Oryza sativa Eukaryotic translation initiation factor 4E-1 (eIF4E)

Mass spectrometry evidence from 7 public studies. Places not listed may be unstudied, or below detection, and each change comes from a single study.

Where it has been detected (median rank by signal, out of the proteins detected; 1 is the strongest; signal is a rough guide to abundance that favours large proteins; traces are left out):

- cultured cells: no. 1000 of 1900 (1 study)
- seedling: no. 1600 of 4200 (1 study)
- shoot: no. 2100 of 4300 (1 study)
- leaf: no. 2800 of 6200 (3 studies, 1700 to 4100)
- seed: no. 2900 of 6000 (1 study)
- shoot (Oryza sativa with Rhizoctonia solani): no. 2500 of 4300 (1 study)

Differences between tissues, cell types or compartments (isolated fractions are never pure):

- Oryza sativa; seed vs leaf: 2.9× higher (n=3)